Francisella tularensis ATP synthase gamma chain (atpG)

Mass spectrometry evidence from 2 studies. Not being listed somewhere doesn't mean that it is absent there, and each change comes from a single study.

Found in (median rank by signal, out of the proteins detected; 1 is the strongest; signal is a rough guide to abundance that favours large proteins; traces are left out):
- cultured cells [no. 100 of 1300 (1 study)]

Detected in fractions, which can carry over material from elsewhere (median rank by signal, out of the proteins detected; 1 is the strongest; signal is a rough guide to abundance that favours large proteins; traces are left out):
- cultured cells, membranes [no. 23 of 1100 (1 study)]

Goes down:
- lpxD1 null mutant vs wild type, both at 18 °C, in membrane-enriched fraction of Francisella tularensis subsp. novicida U112 cultures: 2.4× (n=3)
- lpxD1 null mutant vs wild type, both at 21 °C, in membrane-enriched fraction of Francisella tularensis subsp. novicida U112 cultures: 2.3× (n=3)